**CELE_F10E7.5, Ribosome assembly factor mrt4 in Caenorhabditis elegans**

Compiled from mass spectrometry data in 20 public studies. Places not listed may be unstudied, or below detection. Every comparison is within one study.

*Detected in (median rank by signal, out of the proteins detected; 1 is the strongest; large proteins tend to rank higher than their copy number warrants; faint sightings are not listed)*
• gonad [#410 of 2500 (1 study)]
• whole animal [#1000 of 5000 (3 studies, 870 to 1400)]
• whole body [#1100 of 5100 (4 studies, 1000 to 1100)]
• young adult [#1500 of 5200 (2 studies, 790 to 2200)]
• larva [#1200 of 3300 (1 study)]
• intestine [#1200 of 2100 (1 study)]
• whole organism [#1800 of 4100 (6 studies, 1100 to 2700)]
• adult worm [#1300 of 2100 (1 study)]
• dauer larva [#1800 of 3100 (1 study)]

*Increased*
• insoluble fraction of lysate from non-synchronized hsp-17 deletion Caenorhabditis elegans heated at 37 °C | added Sip1 vs no added chaperone | 3.6x (n=4)
• whole adult Caenorhabditis elegans worms fed E. coli HT115 | ncl-1 RNAi vs control RNAi at adult day 6 | 2x (n=5)
• whole adult Caenorhabditis elegans worms fed E. coli HT115 | ncl-1 RNAi vs control RNAi at adult day 12 | 2.7x (n=5)

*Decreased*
• single whole adult Caenorhabditis elegans worms | adult day 5 vs adult day 1 | 1.8x (n=11)
• whole Caenorhabditis elegans worms | ufd-3 mutant vs wild type | 1.9x (n=3)
• soluble fraction of lysate from non-synchronized hsp-17 deletion Caenorhabditis elegans heated at 37 °C | added Hsp17 vs no added chaperone | 2.1x (n=4)
• whole adult C. elegans worms | day 5 vs day 1 of adulthood, wild type | 1.6x (n=4)
• whole adult C. elegans worms | daf-2(e1370) vs wild type, both at day 15 of adulthood | 1.5x (n=4)
• whole adult Caenorhabditis elegans worms fed E. coli HT115 | tif-1A RNAi vs control RNAi at adult day 12 | 1.7x (n=5)
• whole adult Caenorhabditis elegans worms fed E. coli HT115 | adult day 12 vs adult day 2, both control RNAi | 2.6x (n=5)

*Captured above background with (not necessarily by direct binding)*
• streptavidin bead pull-downs from gravid adult Caenorhabditis elegans lysate | unmodified C RNA bait vs beads only | quantified only in unmodified C (n=3)

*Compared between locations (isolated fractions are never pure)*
• Caenorhabditis elegans | gonad vs intestine, single-worm tissue | 7.1x higher (n=6)
• Caenorhabditis elegans | gonad vs intestine, tissue pooled from five worms | 3.1x higher (n=4)
• Caenorhabditis elegans | gonad vs intestine | 8.5x higher (n=3)